Title: Proteins of the adult female mouse left ventricle [1-256 of 2052]

Left ventricle tissue was taken from wild-type adult female mice aged 7 to 22 months and homogenized whole for label-free proteomics. These animals were the controls in a study of mice lacking cellular retinol-binding protein type 1 (CRBP1, encoded by Rbp1), which delivers vitamin A to the enzymes that make retinoic acid.

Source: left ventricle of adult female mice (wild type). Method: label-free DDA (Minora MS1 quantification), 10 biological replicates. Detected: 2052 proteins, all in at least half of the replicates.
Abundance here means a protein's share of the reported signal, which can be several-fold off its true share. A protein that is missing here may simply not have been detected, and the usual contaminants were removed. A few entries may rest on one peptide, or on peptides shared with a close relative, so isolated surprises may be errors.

1. Myosin-6 (Myh6) [Q02566] | 16%
2. Beta-globin (Hbb-bs) [A8DUK4] | 6.1%
3. Alpha globin 1 (Hba-a1) [Q91VB8] | 3.9%
4. Myoglobin (Mb) [P04247] | 3.2%
5. ATP synthase F(1) complex catalytic subunit beta, mitochondrial (Atp5f1b) [P56480] | 2.8%
6. Myosin light chain 3 (Myl3) [P09542] | 2.8%
7. Albumin (Alb) [P07724] | 2.3%
8. ATP synthase F(1) complex subunit alpha, mitochondrial (Atp5f1a) [Q03265] | 2.2%
9. Myosin regulatory light chain 2, ventricular/cardiac muscle isoform (Myl2) [P51667] | 1.9%
10. Tropomyosin alpha-1 chain (Tpm1) [F8WID5] | 1.5%
11. Aconitate hydratase, mitochondrial (Aco2) [Q99KI0] | 1.3%
12. ADP/ATP translocase 1 (Slc25a4) [P48962] | 1.2%
13. Fatty acid-binding protein, heart (Fabp3) [P11404] | 1.1%
14. Isocitrate dehydrogenase [NADP], mitochondrial (Idh2) [P54071] | 1%
15. Malate dehydrogenase, mitochondrial (Mdh2) [P08249] | 1%
16. Alpha-actinin-2 (Actn2) [Q9JI91] | 1%
17. Myosin-binding protein C, cardiac-type (Mybpc3) [Q3UIK0] | 0.95%
18. Sarcoplasmic/endoplasmic reticulum calcium ATPase 2 (Atp2a2) [O55143] | 0.82%
19. 3-ketoacyl-CoA thiolase, mitochondrial (Acaa2) [Q8BWT1] | 0.74%
20. Creatine kinase M-type (Ckm) [P07310] | 0.69%
21. Trifunctional enzyme subunit alpha, mitochondrial (Hadha) [Q8BMS1] | 0.64%
22. Creatine kinase S-type, mitochondrial (Ckmt2) [Q6P8J7] | 0.61%
23. Troponin T, cardiac muscle (Tnnt2) [J3QQ13] | 0.6%
24. Glyceraldehyde-3-phosphate dehydrogenase (Gapdh) [A0A0A0MQF6] | 0.56%
25. Malate dehydrogenase, cytoplasmic (Mdh1) [P14152] | 0.53%
26. Fructose-bisphosphate aldolase A (Aldoa) [P05064] | 0.52%
27. Trifunctional enzyme subunit beta, mitochondrial (Hadhb) [Q99JY0] | 0.5%
28. Desmin (Des) [P31001] | 0.48%
29. Cytochrome c oxidase subunit 6A2, mitochondrial (Cox6a2) [P43023] | 0.47%
30. Aspartate aminotransferase, mitochondrial (Got2) [P05202] | 0.45%
31. Electron transfer flavoprotein subunit beta (Etfb) [Q9DCW4] | 0.45%
32. Troponin I, cardiac muscle (Tnni3) [P48787] | 0.43%
33. Cytochrome c oxidase subunit 4 isoform 1, mitochondrial (Cox4i1) [P19783] | 0.42%
34. Cytochrome b-c1 complex subunit 1, mitochondrial (Uqcrc1) [Q9CZ13] | 0.42%
35. Very long-chain specific acyl-CoA dehydrogenase, mitochondrial (Acadvl) [P50544] | 0.42%
36. Beta-enolase (Eno3) [P21550] | 0.41%
37. Electron transfer flavoprotein subunit alpha, mitochondrial (Etfa) [Q99LC5] | 0.4%
38. Calsequestrin-2 (Casq2) [O09161] | 0.37%
39. Citrate synthase, mitochondrial (Cs) [Q9CZU6] | 0.37%
40. Long-chain-specific acyl-CoA dehydrogenase, mitochondrial (Acadl) [A0A0R4J083] | 0.35%
41. Succinate dehydrogenase [ubiquinone] flavoprotein subunit, mitochondrial (Sdha) [Q8K2B3] | 0.35%
42. ATP synthase peripheral stalk subunit d, mitochondrial (Atp5pd) [Q9DCX2] | 0.32%
43. 2-oxoglutarate dehydrogenase complex component E1 (Ogdh) [Q60597] | 0.32%
44. Cytochrome b-c1 complex subunit 2, mitochondrial (Uqcrc2) [Q9DB77] | 0.32%
45. Titin (Ttn) [A2ASS6] | 0.3%
46. NADH-ubiquinone oxidoreductase 75 kDa subunit, mitochondrial (Ndufs1) [Q91VD9] | 0.3%
47. Cytochrome c oxidase subunit 5A, mitochondrial (Cox5a) [P12787] | 0.29%
48. MCG10343, isoform CRA_b (Slc25a3) [G5E902] | 0.28%
49. Medium-chain specific acyl-CoA dehydrogenase, mitochondrial (Acadm) [P45952] | 0.28%
50. Pyruvate dehydrogenase E1 component subunit beta, mitochondrial (Pdhb) [Q9D051] | 0.28%
51. Pyruvate kinase PKM (Pkm) [P52480] | 0.28%
52. Non-selective voltage-gated ion channel VDAC1 (Vdac1) [Q60932] | 0.28%
53. Cytochrome c oxidase subunit NDUFA4 (Ndufa4) [Q62425] | 0.27%
54. ATP synthase peripheral stalk subunit OSCP, mitochondrial (Atp5po) [Q9DB20] | 0.27%
55. Isocitrate dehydrogenase (Idh3a) [A0A1L1STE6] | 0.27%
56. Fumarate hydratase, mitochondrial (Fh) [P97807] | 0.26%
57. Heat shock cognate 71 kDa protein (Hspa8) [P63017] | 0.26%
58. 60 kDa heat shock protein, mitochondrial (Hspd1) [P63038] | 0.26%
59. L-lactate dehydrogenase B chain (Ldhb) [P16125] | 0.25%
60. Ubiquitin-ribosomal protein eS31 fusion protein (Rps27a) [P62983] | 0.25%
61. Cytochrome c, somatic (Cycs) [P62897] | 0.24%
62. Troponin C, slow skeletal and cardiac muscles (Tnnc1) [P19123] | 0.24%
63. Electron transfer flavoprotein-ubiquinone oxidoreductase, mitochondrial (Etfdh) [Q921G7] | 0.23%
64. Succinate-semialdehyde dehydrogenase, mitochondrial (Aldh5a1) [Q8BWF0] | 0.23%
65. Aspartate aminotransferase, cytoplasmic (Got1) [P05201] | 0.22%
66. Acetyl-CoA acetyltransferase, mitochondrial (Acat1) [Q8QZT1] | 0.22%
67. Glycogen phosphorylase, muscle form (Pygm) [Q9WUB3] | 0.21%
68. Pyruvate carboxylase (Pcx) [E9QPD7] | 0.21%
69. Enoyl-CoA hydratase, mitochondrial (Echs1) [Q8BH95] | 0.21%
70. Vimentin (Vim) [P20152] | 0.2%
71. Phosphoglycerate kinase 1 (Pgk1) [P09411] | 0.2%
72. Superoxide dismutase [Cu-Zn] (Sod1) [P08228] | 0.2%
73. Carnitine O-palmitoyltransferase 1, muscle isoform (Cpt1b) [Q924X2] | 0.2%
74. LIM domain-binding protein 3 (Ldb3) [Q9JKS4] | 0.2%
75. Pyruvate dehydrogenase E1 component subunit alpha, somatic form, mitochondrial (Pdha1) [P35486] | 0.2%
76. Succinate--CoA ligase [ADP-forming] subunit beta, mitochondrial (Sucla2) [Q9Z2I9] | 0.19%
77. Cytochrome c oxidase subunit 5B, mitochondrial (Gm11273) [Q9D881] | 0.19%
78. ATP synthase F(1) complex subunit delta, mitochondrial (Atp5f1d) [Q9D3D9] | 0.18%
79. Triosephosphate isomerase (Tpi1) [P17751] | 0.18%
80. Alpha-crystallin B chain (Cryab) [P23927] | 0.18%
81. ATP synthase peripheral stalk subunit F6, mitochondrial (Atp5pf) [P97450] | 0.18%
82. Succinate dehydrogenase [ubiquinone] iron-sulfur subunit, mitochondrial (Sdhb) [Q9CQA3] | 0.18%
83. Inosine triphosphate pyrophosphatase (Itpa) [Q9D892] | 0.18%
84. Stress-70 protein, mitochondrial (Hspa9) [P38647] | 0.18%
85. ATP synthase subunit gamma (Atp5c1) [A2AKU9] | 0.18%
86. Serotransferrin (Tf) [Q921I1] | 0.17%
87. MICOS complex subunit MIC60 (Immt) [E9Q800] | 0.17%
88. NADH dehydrogenase [ubiquinone] flavoprotein 1, mitochondrial (Ndufv1) [Q91YT0] | 0.17%
89. Cytochrome c oxidase subunit 2 (Mtco2) [P00405] | 0.17%
90. Long-chain-fatty-acid--CoA ligase 1 (Acsl1) [D3Z041] | 0.17%
91. Cytochrome c oxidase subunit 6B1 (Cox6b1) [P56391] | 0.17%
92. Actin, alpha skeletal muscle (Acta1) [P68134] | 0.16%
93. Sarcalumenin (Srl) [Q7TQ48] | 0.16%
94. Enoyl-CoA delta isomerase 1, mitochondrial (Eci1) [P42125] | 0.16%
95. Cysteine and glycine-rich protein 3 (Csrp3) [P50462] | 0.16%
96. Heat shock protein HSP 90-beta (Hsp90ab1) [P11499] | 0.15%
97. Apolipoprotein A-I (Apoa1) [Q00623] | 0.15%
98. Cytochrome c oxidase subunit 7A1, mitochondrial (Cox7a1) [A0A140LIU4] | 0.15%
99. Myomesin 2 (Myom2) [Q14BI5] | 0.14%
100. Spectrin alpha chain, non-erythrocytic 1 (Sptan1) [P16546] | 0.13%
101. Myomesin-1 (Myom1) [Z4YJF5] | 0.13%
102. L-lactate dehydrogenase (Ldha) [A0A1B0GSX0] | 0.13%
103. Dihydrolipoyllysine-residue acetyltransferase component of pyruvate dehydrogenase complex, mitochondrial (Dlat) [Q8BMF4] | 0.13%
104. Cytochrome c1, heme protein, mitochondrial (Cyc1) [Q9D0M3] | 0.13%
105. Cytochrome c oxidase subunit 6C (Cox6c) [Q9CPQ1] | 0.13%
106. AHNAK nucleoprotein (desmoyokin) (Ahnak) [E9Q616] | 0.13%
107. ATP synthase peripheral stalk subunit b, mitochondrial (Atp5pb) [Q9CQQ7] | 0.13%
108. Superoxide dismutase [Mn], mitochondrial (Sod2) [P09671] | 0.12%
109. Isocitrate dehydrogenase (Idh3b) [Q91VA7] | 0.12%
110. ATP synthase F(0) complex subunit e, mitochondrial (Atp5me) [Q06185] | 0.12%
111. Tubulin beta-4B chain (Tubb4b) [P68372] | 0.12%
112. Dihydrolipoyl dehydrogenase, mitochondrial (Dld) [O08749] | 0.12%
113. Glutamine amidotransferase-like class 1 domain-containing protein 3, mitochondrial (Gatd3) [Q9D172] | 0.12%
114. Hydroxyacyl-coenzyme A dehydrogenase, mitochondrial (Hadh) [Q61425] | 0.12%
115. Histone H2B (Hist1h2bq) [Q8CBB6] | 0.12%
116. NADH dehydrogenase [ubiquinone] iron-sulfur protein 2, mitochondrial (Ndufs2) [Q91WD5] | 0.12%
117. Phosphoglycerate mutase 2 (Pgam2) [O70250] | 0.11%
118. Cytochrome b-c1 complex subunit Rieske, mitochondrial (Uqcrfs1) [Q9CR68] | 0.11%
119. Cytochrome b-c1 complex subunit 7 (Uqcrb) [Q9CQB4] | 0.11%
120. Actin, cytoplasmic 1 (Actb) [P60710] | 0.11%
121. Histone H4 (H4c1) [P62806] | 0.1%
122. Peroxiredoxin-5, mitochondrial (Prdx5) [P99029] | 0.1%
123. Acyl-coenzyme A thioesterase 2, mitochondrial (Acot2) [Q9QYR9] | 0.1%
124. NADH dehydrogenase [ubiquinone] 1 alpha subcomplex subunit 10, mitochondrial (Ndufa10) [Q99LC3] | 0.1%
125. Carnitine O-palmitoyltransferase 2, mitochondrial (Cpt2) [P52825] | 0.1%
126. Fatty acid-binding protein, adipocyte (Fabp4) [P04117] | 0.1%
127. Glycogen phosphorylase, brain form (Pygb) [Q8CI94] | 0.1%
128. Elongation factor Tu, mitochondrial (Tufm) [Q8BFR5] | 0.1%
129. Myozenin-2 (Myoz2) [Q9JJW5] | 0.1%
130. Prelamin-A/C (Lmna) [P48678] | 0.099%
131. Four and a half LIM domains protein 2 (Fhl2) [O70433] | 0.098%
132. 2,4-dienoyl-CoA reductase [(3E)-enoyl-CoA-producing], mitochondrial (Decr1) [Q9CQ62] | 0.098%
133. Thioredoxin-dependent peroxide reductase, mitochondrial (Prdx3) [P20108] | 0.097%
134. Dihydrolipoyllysine-residue succinyltransferase component of 2-oxoglutarate dehydrogenase complex, mitochondrial (Dlst) [Q9D2G2] | 0.097%
135. Vinculin (Vcl) [Q64727] | 0.097%
136. Proteasome subunit alpha type-1 (Psma1) [Q9R1P4] | 0.096%
137. Succinyl-CoA:3-ketoacid coenzyme A transferase 1, mitochondrial (Oxct1) [Q9D0K2] | 0.095%
138. Delta(3,5)-Delta(2,4)-dienoyl-CoA isomerase, mitochondrial (Ech1) [O35459] | 0.095%
139. Electrogenic aspartate/glutamate antiporter SLC25A12, mitochondrial (Slc25a12) [Q8BH59] | 0.095%
140. Cytochrome b-c1 complex subunit 6, mitochondrial (Uqcrh) [P99028] | 0.094%
141. Desmoplakin (Dsp) [E9Q557] | 0.093%
142. Sodium/potassium-transporting ATPase subunit alpha-1 (Atp1a1) [Q8VDN2] | 0.093%
143. Methylmalonate-semialdehyde/malonate-semialdehyde dehydrogenase [acylating], mitochondrial (Aldh6a1) [Q9EQ20] | 0.093%
144. Basement membrane-specific heparan sulfate proteoglycan core protein (Hspg2) [E9PZ16] | 0.092%
145. Short-chain specific acyl-CoA dehydrogenase, mitochondrial (Acads) [Q07417] | 0.09%
146. NADH dehydrogenase [ubiquinone] flavoprotein 2, mitochondrial (Ndufv2) [Q9D6J6] | 0.088%
147. T-complex protein 1 subunit gamma (Cct3) [P80318] | 0.088%
148. Adenylate kinase isoenzyme 1 (Ak1) [Q9R0Y5] | 0.088%
149. Alpha-1-antitrypsin 1-4 (Serpina1d) [Q00897] | 0.086%
150. Voltage-dependent anion-selective channel protein 2 (Vdac2) [G3UX26] | 0.085%
151. Filamin-C (Flnc) [Q8VHX6] | 0.084%
152. Phospholamban (Pln) [P61014] | 0.084%
153. Aldehyde dehydrogenase, mitochondrial (Aldh2) [P47738] | 0.083%
154. Nucleoside diphosphate kinase (Gm20390) [E9PZF0] | 0.082%
155. NADH dehydrogenase [ubiquinone] iron-sulfur protein 3, mitochondrial (Ndufs3) [Q9DCT2] | 0.082%
156. Glucose-6-phosphate isomerase (Gpi) [P06745] | 0.081%
157. Collagen, type VI, alpha 3 (Col6a3) [E9PWQ3] | 0.08%
158. Spectrin beta chain, non-erythrocytic 1 (Sptbn1) [Q62261] | 0.079%
159. Nebulette (Nebl) [B7ZCI2] | 0.077%
160. Isovaleryl-CoA dehydrogenase, mitochondrial (Ivd) [Q9JHI5] | 0.076%
161. NADH dehydrogenase [ubiquinone] 1 beta subcomplex subunit 10 (Ndufb10) [Q9DCS9] | 0.075%
162. Elongation factor 1-alpha 2 (Eef1a2) [P62631] | 0.074%
163. Isocitrate dehydrogenase [NAD] subunit gamma 1, mitochondrial (Idh3g) [P70404] | 0.074%
164. Small ribosomal subunit protein eS1 (Rps3a) [P97351] | 0.073%
165. Small ribosomal subunit protein uS2 (Rpsa) [P14206] | 0.072%
166. Tubulin alpha chain (Tuba4a) [A0A0A0MQA5] | 0.071%
167. Histone H2A.Z (H2az1) [P0C0S6] | 0.071%
168. NADH dehydrogenase [ubiquinone] 1 alpha subcomplex subunit 12 (Ndufa12) [A0A0R4J275] | 0.071%
169. Aldo-keto reductase family 1 member B1 (Akr1b1) [P45376] | 0.071%
170. Alpha-enolase (Eno1) [P17182] | 0.07%
171. NADH dehydrogenase [ubiquinone] 1 beta subcomplex subunit 8, mitochondrial (Ndufb8) [Q9D6J5] | 0.069%
172. NADH dehydrogenase [ubiquinone] 1 alpha subcomplex subunit 13 (Ndufa13) [Q9ERS2] | 0.069%
173. ATP synthase F(0) complex subunit 8 (Mtatp8) [P03930] | 0.069%
174. Phosphoglucomutase-1 (Pgm1) [Q9D0F9] | 0.066%
175. Carnitine O-acetyltransferase (Crat) [P47934] | 0.065%
176. Tripartite motif-containing protein 72 (Trim72) [Q1XH17] | 0.065%
177. NADH dehydrogenase [ubiquinone] iron-sulfur protein 7, mitochondrial (Ndufs7) [Q9DC70] | 0.064%
178. NADH dehydrogenase [ubiquinone] 1 alpha subcomplex subunit 9, mitochondrial (Ndufa9) [Q9DC69] | 0.064%
179. ENH isoform 1e (Pdlim5) [D9J302] | 0.063%
180. Succinate--CoA ligase [ADP/GDP-forming] subunit alpha, mitochondrial (Suclg1) [Q9WUM5] | 0.063%
181. NADH dehydrogenase [ubiquinone] 1 alpha subcomplex subunit 5 (Ndufa5) [Q9CPP6] | 0.063%
182. Ecto-ADP-ribosyltransferase 3 (Art3) [Q8R2G4] | 0.061%
183. Peroxiredoxin-1 (Prdx1) [P35700] | 0.061%
184. Peptidyl-prolyl cis-trans isomerase F, mitochondrial (Ppif) [Q99KR7] | 0.06%
185. 14-3-3 protein epsilon (Ywhae) [P62259] | 0.059%
186. NADH dehydrogenase [ubiquinone] iron-sulfur protein 6, mitochondrial (Ndufs6) [P52503] | 0.059%
187. Tubulin beta-5 chain (Tubb5) [P99024] | 0.059%
188. NADH dehydrogenase [ubiquinone] 1 beta subcomplex subunit 9 (Ndufb9) [Q9CQJ8] | 0.059%
189. Annexin A6 (Anxa6) [P14824] | 0.058%
190. Leucine-rich PPR motif-containing protein, mitochondrial (Lrpprc) [Q6PB66] | 0.058%
191. NADH dehydrogenase [ubiquinone] 1 alpha subcomplex subunit 8 (Ndufa8) [Q9DCJ5] | 0.058%
192. NADH dehydrogenase [ubiquinone] 1 alpha subcomplex subunit 6 (Ndufa6) [Q9CQZ5] | 0.056%
193. Eukaryotic translation initiation factor 5A-1 (Eif5a) [P63242] | 0.056%
194. Peroxiredoxin-2 (Prdx2) [Q61171] | 0.056%
195. Transitional endoplasmic reticulum ATPase (Vcp) [Q01853] | 0.056%
196. Elongation factor 2 (Eef2) [P58252] | 0.055%
197. 3-hydroxyisobutyryl-CoA hydrolase, mitochondrial (Hibch) [Q8QZS1] | 0.055%
198. NADH dehydrogenase [ubiquinone] iron-sulfur protein 4, mitochondrial (Ndufs4) [E9QPX3] | 0.054%
199. ATP synthase F(0) complex subunit f, mitochondrial (Atp5mf) [P56135] | 0.054%
200. 10 kDa heat shock protein, mitochondrial (Hspe1) [Q64433] | 0.054%
201. Fibrinogen beta chain (Fgb) [Q8K0E8] | 0.053%
202. NADH dehydrogenase [ubiquinone] 1 alpha subcomplex subunit 2 (Ndufa2) [Q9CQ75] | 0.053%
203. Ryanodine receptor 2 (Ryr2) [E9Q401] | 0.053%
204. Transgelin-2 (Tagln2) [Q9WVA4] | 0.052%
205. Endoplasmic reticulum chaperone BiP (Hspa5) [P20029] | 0.052%
206. Prohibitin-2 (Phb2) [O35129] | 0.052%
207. Delta-1-pyrroline-5-carboxylate dehydrogenase, mitochondrial (Aldh4a1) [Q8CHT0] | 0.051%
208. Cytochrome c oxidase subunit 7A2, mitochondrial (Cox7a2) [P48771] | 0.051%
209. Caveolae-associated protein 1 (Cavin1) [O54724] | 0.05%
210. Acetyl-coenzyme A synthetase 2-like, mitochondrial (Acss1) [Q99NB1] | 0.05%
211. Lon protease homolog, mitochondrial (Lonp1) [Q8CGK3] | 0.049%
212. ATP-dependent 6-phosphofructokinase, muscle type (Pfkm) [P47857] | 0.049%
213. Peptidyl-prolyl cis-trans isomerase A (Ppia) [P17742] | 0.048%
214. NADH dehydrogenase [ubiquinone] 1 beta subcomplex subunit 7 (Ndufb7) [Q9CR61] | 0.047%
215. Ubiquinone biosynthesis protein COQ9, mitochondrial (Coq9) [Q8K1Z0] | 0.046%
216. Acyl-coenzyme A thioesterase 13 (Acot13) [Q9CQR4] | 0.046%
217. Hemopexin (Hpx) [Q91X72] | 0.045%
218. Laminin subunit beta-1 (Lamb1) [E9QN70] | 0.045%
219. Nascent polypeptide-associated complex subunit alpha, muscle-specific form (Naca) [P70670] | 0.045%
220. NADH dehydrogenase [ubiquinone] 1 alpha subcomplex subunit 7 (Ndufa7) [Q9Z1P6] | 0.044%
221. NAD(P) transhydrogenase, mitochondrial (Nnt) [Q61941] | 0.044%
222. Bifunctional epoxide hydrolase 2 (Ephx2) [P34914] | 0.044%
223. NADH dehydrogenase [ubiquinone] 1 beta subcomplex subunit 11, mitochondrial (Ndufb11) [O09111] | 0.043%
224. Peroxiredoxin-6 (Prdx6) [Q6GT24] | 0.043%
225. Serine (or cysteine) peptidase inhibitor, clade A, member 3K (Serpina3k) [A0A0R4J0I1] | 0.043%
226. Acyl carrier protein, mitochondrial (Ndufab1) [Q9CR21] | 0.043%
227. Protein NipSnap homolog 2 (Nipsnap2) [O55126] | 0.043%
228. NADH dehydrogenase [ubiquinone] iron-sulfur protein 5 (Ndufs5) [Q99LY9] | 0.043%
229. Propionyl-CoA carboxylase alpha chain, mitochondrial (Pcca) [Q91ZA3] | 0.043%
230. ATP synthase F(0) complex subunit k, mitochondrial (Atp5mk) [Q78IK2] | 0.042%
231. Parkinson disease protein 7 homolog (Park7) [Q99LX0] | 0.042%
232. Pyruvate dehydrogenase protein X component, mitochondrial (Pdhx) [Q8BKZ9] | 0.042%
233. CDGSH iron-sulfur domain-containing protein 1 (Cisd1) [Q91WS0] | 0.041%
234. Heterogeneous nuclear ribonucleoproteins A2/B1 (Hnrnpa2b1) [O88569] | 0.041%
235. NADH dehydrogenase [ubiquinone] 1 beta subcomplex subunit 5, mitochondrial (Ndufb5) [Q9CQH3] | 0.04%
236. Cytochrome b-c1 complex subunit 9 (Uqcr10) [Q8R1I1] | 0.04%
237. Carbonic anhydrase 2 (Ca2) [P00920] | 0.04%
238. Apoptosis-inducing factor 1, mitochondrial (Aifm1) [Q9Z0X1] | 0.04%
239. Laminin subunit gamma-1 (Lamc1) [F8VQJ3] | 0.04%
240. Hexokinase-2 (Hk2) [O08528] | 0.04%
241. Platelet glycoprotein 4 (Cd36) [Q08857] | 0.039%
242. NADH dehydrogenase [ubiquinone] 1 subunit C2 (Ndufc2) [Q9CQ54] | 0.039%
243. Talin-1 (Tln1) [P26039] | 0.039%
244. Heat shock protein beta-6 (Hspb6) [Q5EBG6] | 0.039%
245. Laminin subunit alpha-2 (Lama2) [Q60675] | 0.038%
246. Methanethiol oxidase (Selenbp1) [P17563] | 0.038%
247. Ornithine aminotransferase, mitochondrial (Oat) [P29758] | 0.037%
248. Annexin A2 (Anxa2) [P07356] | 0.037%
249. Nidogen-1 (Nid1) [P10493] | 0.036%
250. Ferritin heavy chain (Fth1) [P09528] | 0.036%
251. Myosin-9 (Myh9) [Q8VDD5] | 0.036%
252. Collagen alpha-2(VI) chain (Col6a2) [Q02788] | 0.036%
253. Glutathione S-transferase Mu 2 (Gstm2) [P15626] | 0.036%
254. NADH dehydrogenase [ubiquinone] 1 beta subcomplex subunit 4 (Ndufb4) [Q9CQC7] | 0.036%
255. Phosphatidylethanolamine-binding protein 1 (Pebp1) [P70296] | 0.036%
256. NADH dehydrogenase [ubiquinone] 1 beta subcomplex subunit 3 (Ndufb3) [Q9CQZ6] | 0.036%

Alpha-myosin heavy chain (Myh6), the predominant myosin heavy chain of the adult mouse ventricle, leads the list; myoglobin, sarcomeric light chains and troponins are also abundant. Enzymes of fatty acid beta-oxidation, the citric acid cycle and oxidative phosphorylation are prominent, consistent with the heart's reliance on mitochondrial fat oxidation. Hemoglobin chains and albumin rank high because blood remains in the dissected tissue.